Title: Proteins in the medium of Arabidopsis thaliana seedlings co-cultured with Trichoderma harzianum, without added salt [1-278 of 556]

Arabidopsis thaliana seedlings were grown together with the endophytic fungus Trichoderma harzianum CBS 226.95 for five days in liquid plant nutrient medium with no added NaCl. Proteins were recovered from the filtered medium and matched against both the plant and the fungal protein databases. The list therefore mixes proteins secreted by both partners.

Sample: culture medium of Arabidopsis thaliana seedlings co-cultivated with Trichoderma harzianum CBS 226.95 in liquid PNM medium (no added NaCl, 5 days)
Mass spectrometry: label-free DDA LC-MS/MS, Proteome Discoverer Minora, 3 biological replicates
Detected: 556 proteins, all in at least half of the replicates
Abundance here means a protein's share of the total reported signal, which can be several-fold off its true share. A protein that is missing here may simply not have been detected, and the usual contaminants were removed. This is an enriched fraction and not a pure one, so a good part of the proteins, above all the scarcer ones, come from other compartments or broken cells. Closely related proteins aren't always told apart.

symbol,name,matched_species,abundance (%)
M431DRAFT_526221,Peptidase S1 domain-containing protein,Trichoderma harzianum,16
M431DRAFT_511404,CFEM domain-containing protein,Trichoderma harzianum,9.6
M431DRAFT_511478,Uncharacterized protein,Trichoderma harzianum,6.1
PER34,Peroxidase 34,Arabidopsis thaliana,4.8
M431DRAFT_296496,Peptide hydrolase,Trichoderma harzianum,3.7
M431DRAFT_494007,Peptidase M14 domain-containing protein,Trichoderma harzianum,2.4
M431DRAFT_86613,Aminopeptidase,Trichoderma harzianum,2.1
M431DRAFT_511763,Extracellular metalloproteinase,Trichoderma harzianum,2
ATTI1,Defensin-like protein 195,Arabidopsis thaliana,1.6
BCB,Blue copper protein,Arabidopsis thaliana,1.5
M431DRAFT_477855,WSC domain-containing protein,Trichoderma harzianum,1.4
M431DRAFT_494360,Ubiquitin-like domain-containing protein,Trichoderma harzianum,1.3
M431DRAFT_74755,Phospholipase A2,Trichoderma harzianum,1.3
PER71,Peroxidase 71,Arabidopsis thaliana,1.3
UPI,"Serine protease inhibitor, potato inhibitor I-type family protein",Arabidopsis thaliana,1.2
M431DRAFT_15000,Glycosidase,Trichoderma harzianum,1.2
UBQ8,Polyubiquitin 8,Arabidopsis thaliana,1.1
M431DRAFT_520729,Uncharacterized protein,Trichoderma harzianum,1.1
M431DRAFT_101028,Glycoside hydrolase family 18 protein,Trichoderma harzianum,1.1
M431DRAFT_73177,Carboxylic ester hydrolase,Trichoderma harzianum,1.1
KTI4,Kunitz trypsin inhibitor 4,Arabidopsis thaliana,0.91
M431DRAFT_294827,Glycoside hydrolase family 55 protein,Trichoderma harzianum,0.88
M431DRAFT_147006,Glucose-repressible protein,Trichoderma harzianum,0.8
M431DRAFT_514267,Peptidase M14 domain-containing protein,Trichoderma harzianum,0.77
M431DRAFT_477752,Peptidase S8/S53 domain-containing protein,Trichoderma harzianum,0.73
M431DRAFT_150678,Glycoside hydrolase family 16 protein,Trichoderma harzianum,0.72
M431DRAFT_484573,CFEM domain-containing protein,Trichoderma harzianum,0.71
M431DRAFT_96797,DUF1996 domain-containing protein,Trichoderma harzianum,0.71
M431DRAFT_149523,Peptidase S8/S53 domain-containing protein,Trichoderma harzianum,0.7
M431DRAFT_514104,Glycoside hydrolase family 64 protein,Trichoderma harzianum,0.67
M431DRAFT_511032,Peptidase S8/S53 domain-containing protein,Trichoderma harzianum,0.59
M431DRAFT_9284,Autophagy-related protein 27,Trichoderma harzianum,0.59
M431DRAFT_97878,Uncharacterized protein,Trichoderma harzianum,0.58
M431DRAFT_489366,Hydrophobin,Trichoderma harzianum,0.57
M431DRAFT_1760,SSCRP protein,Trichoderma harzianum,0.57
rbcL,Ribulose bisphosphate carboxylase large chain,Arabidopsis thaliana,0.54
M431DRAFT_507747,Cytochrome b5 heme-binding domain-containing protein,Trichoderma harzianum,0.51
M431DRAFT_71044,Glycoside hydrolase family 71 protein,Trichoderma harzianum,0.49
M431DRAFT_72232,"Mannan endo-1,6-alpha-mannosidase",Trichoderma harzianum,0.48
M431DRAFT_70809,Glycoside hydrolase family 132 protein,Trichoderma harzianum,0.46
M431DRAFT_507284,Peptidase A1 domain-containing protein,Trichoderma harzianum,0.45
M431DRAFT_485240,Glycoside hydrolase family 30 protein,Trichoderma harzianum,0.45
M431DRAFT_496976,WSC domain-containing protein,Trichoderma harzianum,0.44
M431DRAFT_532417,Carbohydrate-binding module family 24 protein,Trichoderma harzianum,0.43
M431DRAFT_92095,Conidiation-specific protein 10,Trichoderma harzianum,0.43
M431DRAFT_72349,Glycoside hydrolase family 17 protein,Trichoderma harzianum,0.42
M431DRAFT_124622,Glycoside hydrolase family 18 protein,Trichoderma harzianum,0.4
ML3,MD-2-related lipid-recognition protein 3,Arabidopsis thaliana,0.39
M431DRAFT_529621,Glycoside hydrolase family 18 protein,Trichoderma harzianum,0.38
M431DRAFT_98691,Endo-chitosanase,Trichoderma harzianum,0.38
M431DRAFT_524327,Lysozyme,Trichoderma harzianum,0.37
ENODL2,Early nodulin-like protein 2,Arabidopsis thaliana,0.37
M431DRAFT_36398,Copper acquisition factor BIM1-like domain-containing protein,Trichoderma harzianum,0.36
M431DRAFT_86843,Tyrosinase copper-binding domain-containing protein,Trichoderma harzianum,0.35
M431DRAFT_504221,Non-histone chromosomal protein 6,Trichoderma harzianum,0.34
RD21A,Cysteine proteinase RD21A,Arabidopsis thaliana,0.32
FLA13,Fasciclin-like arabinogalactan protein 13,Arabidopsis thaliana,0.32
M431DRAFT_80837,superoxide dismutase,Trichoderma harzianum,0.32
M431DRAFT_498809,tripeptidyl-peptidase II,Trichoderma harzianum,0.32
M431DRAFT_74616,Peptidase A1 domain-containing protein,Trichoderma harzianum,0.3
M431DRAFT_503269,Carbohydrate-binding module family 42 protein,Trichoderma harzianum,0.29
M431DRAFT_487382,Glycoside hydrolase family 17 protein,Trichoderma harzianum,0.28
PBP1,PYK10-binding protein 1,Arabidopsis thaliana,0.27
M431DRAFT_110777,Peptidase S8/S53 domain-containing protein,Trichoderma harzianum,0.26
M431DRAFT_84515,Glutaminase A,Trichoderma harzianum,0.26
M431DRAFT_482068,GLEYA adhesin domain-containing protein,Trichoderma harzianum,0.26
M431DRAFT_501003,Peptide hydrolase,Trichoderma harzianum,0.26
GDH2,Glutamate dehydrogenase 2,Arabidopsis thaliana,0.25
M431DRAFT_92302,Superoxide dismutase [Cu-Zn],Trichoderma harzianum,0.25
CSD1,Superoxide dismutase [Cu-Zn] 1,Arabidopsis thaliana,0.25
M431DRAFT_506423,Peptidase S1 domain-containing protein,Trichoderma harzianum,0.25
M431DRAFT_481512,Neutral ceramidase,Trichoderma harzianum,0.24
M431DRAFT_487999,"alpha-1,2-Mannosidase",Trichoderma harzianum,0.24
M431DRAFT_81392,Glucoamylase,Trichoderma harzianum,0.23
M431DRAFT_498316,Calmodulin,Trichoderma harzianum,0.23
M431DRAFT_556268,ribonuclease T1,Trichoderma harzianum,0.22
M431DRAFT_525334,Carbohydrate-binding module family 24 protein,Trichoderma harzianum,0.22
ACT4,Actin-4,Arabidopsis thaliana,0.21
M431DRAFT_507042,Uncharacterized protein,Trichoderma harzianum,0.21
CYTB5-E,Cytochrome b5 isoform E,Arabidopsis thaliana,0.2
At1g03680,"Thioredoxin M1, chloroplastic",Arabidopsis thaliana,0.2
M431DRAFT_499264,"1,3-beta-glucanosyltransferase",Trichoderma harzianum,0.2
katG,Catalase-peroxidase,Trichoderma harzianum,0.2
M431DRAFT_510362,Carbohydrate-binding module family 50 protein,Trichoderma harzianum,0.19
M431DRAFT_513492,Carbohydrate-binding module family 42 protein,Trichoderma harzianum,0.19
M431DRAFT_49445,Glycoside hydrolase family 17 protein,Trichoderma harzianum,0.18
M431DRAFT_85422,"1,3-beta-glucanosyltransferase",Trichoderma harzianum,0.17
LTP6,Non-specific lipid-transfer protein,Arabidopsis thaliana,0.17
M431DRAFT_3298,Non-reducing end beta-L-arabinofuranosidase-like GH127 middle domain-containing protein,Trichoderma harzianum,0.17
BCCP2,"Biotin carboxyl carrier protein of acetyl-CoA carboxylase 2, chloroplastic",Arabidopsis thaliana,0.16
CML27,Probable calcium-binding protein CML27,Arabidopsis thaliana,0.16
RidA,Endoribonuclease L-PSP family protein,Arabidopsis thaliana,0.15
M431DRAFT_507454,Neutral protease 2,Trichoderma harzianum,0.14
M431DRAFT_12369,"10 kDa heat shock protein, mitochondrial",Trichoderma harzianum,0.14
M431DRAFT_508689,Glucanase,Trichoderma harzianum,0.14
At2g38870,Putative protease inhibitor,Arabidopsis thaliana,0.14
M431DRAFT_76397,Beta-hexosaminidase,Trichoderma harzianum,0.13
M431DRAFT_70849,Cyanovirin-N domain-containing protein,Trichoderma harzianum,0.13
KTI5,Kunitz trypsin inhibitor 5,Arabidopsis thaliana,0.13
M431DRAFT_84435,RlpA-like protein double-psi beta-barrel domain-containing protein,Trichoderma harzianum,0.13
At4g22490,Bifunctional inhibitor/lipid-transfer protein/seed storage 2S albumin superfamily protein,Arabidopsis thaliana,0.13
OSM34,Osmotin-like protein OSM34,Arabidopsis thaliana,0.12
AIR12,Auxin-induced in root cultures protein 12,Arabidopsis thaliana,0.12
RPL12A,Large ribosomal subunit protein bL12cz,Arabidopsis thaliana,0.12
M431DRAFT_501007,Bulb-type lectin domain-containing protein,Trichoderma harzianum,0.12
At1g75040,Pathogenesis-related protein 5,Arabidopsis thaliana,0.12
M431DRAFT_84648,Glycoside hydrolase family 55 protein,Trichoderma harzianum,0.12
PLAT2,PLAT domain-containing protein 2,Arabidopsis thaliana,0.11
M431DRAFT_92805,Peptidase M6-like domain-containing protein,Trichoderma harzianum,0.11
M431DRAFT_939,Glycoside hydrolase family 23 protein,Trichoderma harzianum,0.11
M431DRAFT_97524,Ricin B lectin domain-containing protein,Trichoderma harzianum,0.11
M431DRAFT_512174,Metallo-beta-lactamase domain-containing protein,Trichoderma harzianum,0.11
PLAT1,PLAT domain-containing protein 1,Arabidopsis thaliana,0.11
At2g14610,Pathogenesis-related protein 1,Arabidopsis thaliana,0.11
M431DRAFT_88799,Glycoside hydrolase family 28 protein,Trichoderma harzianum,0.1
M431DRAFT_7107,Calcineurin subunit B,Trichoderma harzianum,0.098
GLL23,Inactive GDSL esterase/lipase-like protein 23,Arabidopsis thaliana,0.098
M431DRAFT_500840,FAD-binding PCMH-type domain-containing protein,Trichoderma harzianum,0.097
M431DRAFT_504610,Beta-glucosidase,Trichoderma harzianum,0.09
ATTI4,Defensin-like protein 196,Arabidopsis thaliana,0.09
M431DRAFT_143083,Receptor L-domain domain-containing protein,Trichoderma harzianum,0.085
M431DRAFT_71613,Glycoside hydrolase family 3 protein,Trichoderma harzianum,0.085
M431DRAFT_506847,Uncharacterized protein,Trichoderma harzianum,0.084
M431DRAFT_505436,Nucleoside diphosphate kinase,Trichoderma harzianum,0.083
M431DRAFT_7497,Glucanase,Trichoderma harzianum,0.08
M431DRAFT_499226,Aldehyde dehydrogenase,Trichoderma harzianum,0.078
M431DRAFT_77214,Beta-glucosidase,Trichoderma harzianum,0.078
M431DRAFT_505052,Uncharacterized protein,Trichoderma harzianum,0.073
HEL,Hevein-like preproprotein,Arabidopsis thaliana,0.072
M431DRAFT_98109,Histone H2B,Trichoderma harzianum,0.068
M431DRAFT_509413,Phosphatidylinositol-specific phospholipase C X domain-containing protein,Trichoderma harzianum,0.068
M431DRAFT_100314,FAS1 domain-containing protein,Trichoderma harzianum,0.066
F15K9.17,Eukaryotic aspartyl protease family protein,Arabidopsis thaliana,0.065
M431DRAFT_505895,Glycoside hydrolase family 18 protein,Trichoderma harzianum,0.065
SBE2.1,"1,4-alpha-glucan-branching enzyme 2-1, chloroplastic/amyloplastic",Arabidopsis thaliana,0.063
FLA8,Fasciclin-like arabinogalactan protein 8,Arabidopsis thaliana,0.062
M431DRAFT_931,Gamma interferon inducible lysosomal thiol reductase GILT,Trichoderma harzianum,0.062
EP3,Endochitinase EP3,Arabidopsis thaliana,0.062
M431DRAFT_16405,Glycoside hydrolase family 2 protein,Trichoderma harzianum,0.061
CPK4,Calcium-dependent protein kinase 4,Arabidopsis thaliana,0.059
M431DRAFT_334779,SSD domain-containing protein,Trichoderma harzianum,0.059
M431DRAFT_121409,Uncharacterized protein,Trichoderma harzianum,0.058
M431DRAFT_77405,Lytic polysaccharide monooxygenase,Trichoderma harzianum,0.056
M431DRAFT_478067,"1,3-beta-glucanosyltransferase",Trichoderma harzianum,0.056
T26J12.3,At1g23205,Arabidopsis thaliana,0.055
M431DRAFT_150179,"1,3-beta-glucanosyltransferase",Trichoderma harzianum,0.055
GER3,Germin-like protein subfamily 3 member 3,Arabidopsis thaliana,0.055
M431DRAFT_506581,Glyceraldehyde-3-phosphate dehydrogenase,Trichoderma harzianum,0.054
M431DRAFT_497892,Transaldolase,Trichoderma harzianum,0.052
M431DRAFT_510027,Actin,Trichoderma harzianum,0.051
LTP1,Non-specific lipid-transfer protein 1,Arabidopsis thaliana,0.05
M431DRAFT_496107,AB hydrolase-1 domain-containing protein,Trichoderma harzianum,0.05
At5g33355,Defensin-like protein 207,Arabidopsis thaliana,0.049
FLA9,Fasciclin-like arabinogalactan protein 9,Arabidopsis thaliana,0.049
M431DRAFT_2738,Glycoside hydrolase family 16 protein,Trichoderma harzianum,0.047
M431DRAFT_484109,Carbohydrate-binding module family 1 protein,Trichoderma harzianum,0.046
NIT1,Nitrilase 1,Arabidopsis thaliana,0.046
At2g44790,Uclacyanin-2,Arabidopsis thaliana,0.045
ALP,Aleurain-like protease,Arabidopsis thaliana,0.045
M431DRAFT_504998,Uncharacterized protein,Trichoderma harzianum,0.045
M431DRAFT_484754,60S acidic ribosomal protein P2,Trichoderma harzianum,0.044
M431DRAFT_497467,Carbohydrate-binding module family 50 protein,Trichoderma harzianum,0.044
At3g07470,AT3g07470/F21O3_18,Arabidopsis thaliana,0.044
M431DRAFT_111064,Carbohydrate-binding module family 18 protein,Trichoderma harzianum,0.044
M431DRAFT_9834,Glycoside hydrolase family 125 protein,Trichoderma harzianum,0.044
M431DRAFT_123184,"1,3-beta-glucanosyltransferase",Trichoderma harzianum,0.043
At4g16260,"Probable glucan endo-1,3-beta-glucosidase At4g16260",Arabidopsis thaliana,0.043
M431DRAFT_503276,Elongation factor 2,Trichoderma harzianum,0.043
At3g55800,"Sedoheptulose-1,7-bisphosphatase, chloroplastic",Arabidopsis thaliana,0.042
M431DRAFT_84143,Glycoside hydrolase family 92 protein,Trichoderma harzianum,0.041
M431DRAFT_488030,Glycoside hydrolase family 18 protein,Trichoderma harzianum,0.041
M431DRAFT_387037,Cytochrome c oxidase subunit,Trichoderma harzianum,0.04
M431DRAFT_95636,"D-arabinono-1,4-lactone oxidase",Trichoderma harzianum,0.039
CSD2,"Superoxide dismutase [Cu-Zn] 2, chloroplastic",Arabidopsis thaliana,0.039
PER52,Peroxidase 52,Arabidopsis thaliana,0.039
CHI,Endochitinase CHI,Arabidopsis thaliana,0.038
M431DRAFT_523955,PBP domain-containing protein,Trichoderma harzianum,0.037
M431DRAFT_479664,Glycoside hydrolase family 81 protein,Trichoderma harzianum,0.037
M431DRAFT_132526,Phosphatidylglycerol/phosphatidylinositol transfer protein,Trichoderma harzianum,0.036
M431DRAFT_129594,Glycoside hydrolase family 55 protein,Trichoderma harzianum,0.035
M431DRAFT_259852,DUF4097 domain-containing protein,Trichoderma harzianum,0.035
M431DRAFT_117756,Lactoylglutathione lyase,Trichoderma harzianum,0.034
CORI3,Cystine lyase CORI3,Arabidopsis thaliana,0.034
M431DRAFT_524626,Uncharacterized protein,Trichoderma harzianum,0.034
AGAL3,Alpha-galactosidase 3,Arabidopsis thaliana,0.033
M431DRAFT_148026,Glycoside hydrolase family 18 protein,Trichoderma harzianum,0.033
M431DRAFT_480229,Glutathione reductase,Trichoderma harzianum,0.032
RD21B,Probable cysteine protease RD21B,Arabidopsis thaliana,0.031
M431DRAFT_511595,Malate dehydrogenase,Trichoderma harzianum,0.031
ACBP6,Acyl-CoA-binding domain-containing protein 6,Arabidopsis thaliana,0.031
JAL34,Jacalin-related lectin 34,Arabidopsis thaliana,0.031
M431DRAFT_507187,Uncharacterized protein,Trichoderma harzianum,0.031
M431DRAFT_513641,Agmatine deiminase,Trichoderma harzianum,0.031
GAPC1,"Glyceraldehyde-3-phosphate dehydrogenase GAPC1, cytosolic",Arabidopsis thaliana,0.031
M431DRAFT_484915,Uncharacterized protein,Trichoderma harzianum,0.031
CRK9,Putative cysteine-rich receptor-like protein kinase 9,Arabidopsis thaliana,0.03
M431DRAFT_81377,Carbohydrate esterase family 5 protein,Trichoderma harzianum,0.03
M431DRAFT_112874,Glycoside hydrolase family 55 protein,Trichoderma harzianum,0.03
M431DRAFT_4618,GmrSD restriction endonucleases C-terminal domain-containing protein,Trichoderma harzianum,0.03
PDIL1-2,Protein disulfide isomerase-like 1-2,Arabidopsis thaliana,0.03
M431DRAFT_491018,2-(3-amino-3-carboxypropyl)histidine synthase subunit 1,Trichoderma harzianum,0.029
SPI-1,At1g71950,Arabidopsis thaliana,0.029
M431DRAFT_489901,Glycoside hydrolase family 92 protein,Trichoderma harzianum,0.029
M431DRAFT_12328,Elongation factor 1-alpha,Trichoderma harzianum,0.028
M431DRAFT_446821,Cell wall protein,Trichoderma harzianum,0.028
M431DRAFT_144302,Cell wall protein,Trichoderma harzianum,0.028
LTPG13,Non-specific lipid transfer protein GPI-anchored 13,Arabidopsis thaliana,0.027
At2g10940,At2g10940/F15K19.1,Arabidopsis thaliana,0.026
BCCP1,"Biotin carboxyl carrier protein of acetyl-CoA carboxylase 1, chloroplastic",Arabidopsis thaliana,0.026
M431DRAFT_527727,Carbohydrate-binding module family 32 protein,Trichoderma harzianum,0.026
FLA7,Fasciclin-like arabinogalactan protein 7,Arabidopsis thaliana,0.026
M431DRAFT_505020,"6,7-dimethyl-8-ribityllumazine synthase",Trichoderma harzianum,0.025
GDH3,"Glycine cleavage system H protein 3, mitochondrial",Arabidopsis thaliana,0.025
DIR1,Putative lipid-transfer protein DIR1,Arabidopsis thaliana,0.025
M431DRAFT_503484,Glycoside hydrolase family 23 protein,Trichoderma harzianum,0.025
M431DRAFT_118476,Uncharacterized protein,Trichoderma harzianum,0.024
M431DRAFT_8011,Putative 5'-nucleotidase C-terminal domain-containing protein,Trichoderma harzianum,0.024
MPO12.160,A-kinase anchor-like protein,Arabidopsis thaliana,0.024
BXL4,Beta-D-xylosidase 4,Arabidopsis thaliana,0.024
M431DRAFT_513423,40S ribosomal protein S3,Trichoderma harzianum,0.024
LTP8,Non-specific lipid-transfer protein 8,Arabidopsis thaliana,0.023
TGG1,Myrosinase 1,Arabidopsis thaliana,0.023
M431DRAFT_99736,Glycoside hydrolase family 3 protein,Trichoderma harzianum,0.023
PGLP1B,"Phosphoglycolate phosphatase 1B, chloroplastic",Arabidopsis thaliana,0.023
PDIL1-1,Protein disulfide isomerase-like 1-1,Arabidopsis thaliana,0.022
M431DRAFT_502238,Uncharacterized protein,Trichoderma harzianum,0.022
At1g13930,Nodulin-related protein 2,Arabidopsis thaliana,0.022
GLB1,Nitrogen regulatory protein P-II homolog,Arabidopsis thaliana,0.022
M431DRAFT_506446,WSC domain-containing protein,Trichoderma harzianum,0.021
M431DRAFT_492101,DUF1996 domain-containing protein,Trichoderma harzianum,0.021
PCAP1,Plasma membrane-associated cation-binding protein 1,Arabidopsis thaliana,0.021
M431DRAFT_502634,Peptidase A1 domain-containing protein,Trichoderma harzianum,0.021
M431DRAFT_89502,Glycoside hydrolase family 24 protein,Trichoderma harzianum,0.02
M431DRAFT_133058,Acid phosphatase,Trichoderma harzianum,0.02
M431DRAFT_503899,ADP/ATP translocase,Trichoderma harzianum,0.02
M431DRAFT_503028,Uncharacterized protein,Trichoderma harzianum,0.019
At1g33590,Leucine-rich repeat (LRR) family protein,Arabidopsis thaliana,0.019
At1g53240,"Malate dehydrogenase 1, mitochondrial",Arabidopsis thaliana,0.019
M431DRAFT_514005,Thioredoxin domain-containing protein,Trichoderma harzianum,0.019
ENO2,Bifunctional enolase 2/transcriptional activator,Arabidopsis thaliana,0.019
LEC,Lectin-like protein LEC,Arabidopsis thaliana,0.019
M431DRAFT_513493,Peptidase M20 dimerisation domain-containing protein,Trichoderma harzianum,0.019
M431DRAFT_517840,Sm protein B,Trichoderma harzianum,0.019
M431DRAFT_511791,Amidase domain-containing protein,Trichoderma harzianum,0.019
M431DRAFT_96491,Glycoside hydrolase family 31 protein,Trichoderma harzianum,0.019
At2g15220,At2g15220/F15A23.4,Arabidopsis thaliana,0.018
M431DRAFT_9084,Carbohydrate-binding module family 13 protein,Trichoderma harzianum,0.018
M431DRAFT_487539,Cupin type-1 domain-containing protein,Trichoderma harzianum,0.018
HSP70-4,Heat shock 70 kDa protein 4,Arabidopsis thaliana,0.018
M431DRAFT_502511,CREG-like beta-barrel domain-containing protein,Trichoderma harzianum,0.018
M431DRAFT_99912,Large ribosomal subunit protein uL15,Trichoderma harzianum,0.018
At4g22505,Bifunctional inhibitor/lipid-transfer protein/seed storage 2S albumin superfamily protein,Arabidopsis thaliana,0.017
M431DRAFT_503773,aspartyl aminopeptidase,Trichoderma harzianum,0.017
At4g22470,Protease inhibitor/seed storage/lipid transfer protein (LTP) family protein,Arabidopsis thaliana,0.017
M431DRAFT_511848,Uncharacterized protein,Trichoderma harzianum,0.017
M431DRAFT_3099,Uncharacterized protein,Trichoderma harzianum,0.017
FLA1,Fasciclin-like arabinogalactan protein 1,Arabidopsis thaliana,0.016
FSD1,"Superoxide dismutase [Fe] 1, chloroplastic",Arabidopsis thaliana,0.016
M431DRAFT_509274,ATP synthase subunit alpha,Trichoderma harzianum,0.016
LYM2,LysM domain-containing GPI-anchored protein 2,Arabidopsis thaliana,0.016
M431DRAFT_487386,Uncharacterized protein,Trichoderma harzianum,0.016
GLP4,Germin-like protein subfamily 2 member 1,Arabidopsis thaliana,0.016
BAM5,Beta-amylase 5,Arabidopsis thaliana,0.016
M431DRAFT_154042,Histone H2A,Trichoderma harzianum,0.015
At3g15360,"Thioredoxin M4, chloroplastic",Arabidopsis thaliana,0.015
At1g02360,Chitinase family protein,Arabidopsis thaliana,0.015
M431DRAFT_506888,Glycoside hydrolase family 92 protein,Trichoderma harzianum,0.015
M431DRAFT_507873,Xanthan lyase,Trichoderma harzianum,0.015
M431DRAFT_93324,5'-nucleotidase,Trichoderma harzianum,0.015
PETs,"Polyprotein of EF-Ts, chloroplastic",Arabidopsis thaliana,0.015
M431DRAFT_83158,Glycoside hydrolase family 115 protein,Trichoderma harzianum,0.015
M431DRAFT_499175,Heat shock 70 kDa protein,Trichoderma harzianum,0.015
At1g48750,Bifunctional inhibitor/lipid-transfer protein/seed storage 2S albumin superfamily protein,Arabidopsis thaliana,0.014
PELPK1,Protein PELPK1,Arabidopsis thaliana,0.014
M431DRAFT_506126,Cell division control protein 73 C-terminal domain-containing protein,Trichoderma harzianum,0.014
At1g09310,T31J12.3 protein,Arabidopsis thaliana,0.014
APA1,Aspartic proteinase A1,Arabidopsis thaliana,0.014
NIT2,Nitrilase 2,Arabidopsis thaliana,0.014

Fungal proteases, CFEM- and WSC-domain proteins and cell-wall glycoside hydrolases make up most of the top of the list. Among the plant proteins are peroxidases PER34 and PER71 and several protease inhibitors, including a defensin-like trypsin inhibitor, a potato inhibitor I-type protein and Kunitz trypsin inhibitor 4, which fit a defensive plant response to the fungus. Because each protein comes from one partner or the other, levels also reflect how much each organism contributes to the culture.